Title: Acetylornithine deacetylase (At4g17830), Arabidopsis thaliana

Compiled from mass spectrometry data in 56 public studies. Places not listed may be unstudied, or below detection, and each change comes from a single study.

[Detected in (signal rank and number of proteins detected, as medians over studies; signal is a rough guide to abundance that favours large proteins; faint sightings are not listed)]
• cell suspension culture — #540 of 4800 (1 study)
• seed — #740 of 7800 (1 study)
• leaf trichomes — #510 of 940 (1 study)
• leaf — #1100 of 2700 (12 studies, middle half 950 to 1200)
• cultured cells — #1200 of 3500 (3 studies, 660 to 1900)
• seedling — #1400 of 4200 (18 studies, middle half 990 to 2100)
• dry seed — #1100 of 2800 (1 study)
• whole plant — #1500 of 4600 (5 studies, 900 to 2100)
• leaf epidermis (Arabidopsis thaliana with Fusarium graminearum) — #1400 of 3600 (1 study)
• root — #1800 of 5700 (6 studies, 1100 to 2000)
• leaf epidermis — #1400 of 3700 (1 study)
• rosette — #1600 of 3800 (3 studies, 1300 to 2600)
• seedling (Arabidopsis thaliana with Actinacidiphila bryophytorum) — #1400 of 2400 (1 study)
• shoot — #1900 of 4400 (5 studies, 1200 to 2500)
• seedling (Arabidopsis thaliana with Actinacidiphila cocklensis) — #1400 of 2400 (1 study)

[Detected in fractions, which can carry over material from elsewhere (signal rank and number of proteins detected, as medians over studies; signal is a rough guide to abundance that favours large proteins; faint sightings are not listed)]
• cell suspension culture, soluble fraction — #540 of 6000 (1 study)
• hypocotyl, cytosol — #400 of 2900 (1 study)
• leaf apoplast, apoplastic fluid (Arabidopsis thaliana with Albugo laibachii) — #510 of 2000 (1 study)
• leaf apoplast, apoplastic fluid (Arabidopsis thaliana with Albugo candida) — #520 of 2000 (1 study)
• leaf apoplast, apoplastic fluid — #520 of 1800 (1 study)
• seed, monosomes — #1300 of 6300 (1 study)
• seed, polysomes — #1600 of 5300 (1 study)

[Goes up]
• hypk-3 mutant vs wild type — leaves of Arabidopsis thaliana plants — 1.7× (n=3)
• amiNAA10 knockdown vs wild type — leaves of Arabidopsis thaliana — 2.2× (n=3)
• pNHP1 line vs wild type — leaves of 28-day-old Arabidopsis thaliana plants — 1.9× (n=3)
• pNHP2 line vs wild type — leaves of 28-day-old Arabidopsis thaliana plants — 2× (n=3)
• imbibed (48 h) vs after-ripened seeds, monosomal fraction — seeds of Arabidopsis thaliana accession Cvi-0 — 1.7× (n=3)
• Cvi-0 vs Col-0, imbibed seeds, monosomal fraction — seeds of Arabidopsis thaliana accession Cvi-0 vs seeds of Arabidopsis thaliana accession Col-0 — 1.8× (n=3)
• var1-1 mutant vs wild type, under cold stress at 12 °C — whole Arabidopsis thaliana plants — 2.8× (n=3)
• carbon starvation vs control with carbon — Arabidopsis thaliana Col-0 plants — 1.5× (n=4)
• carbon starvation vs control with carbon, in atg5 knockout — Arabidopsis thaliana plants — 1.7× (n=4)
• nitrogen starvation vs control with nitrogen, in atg5 knockout — Arabidopsis thaliana plants — 1.7× (n=4)
• carbon starvation vs control with carbon, in atg7 knockout — Arabidopsis thaliana plants — 1.7× (n=4); this study has 3 more such comparisons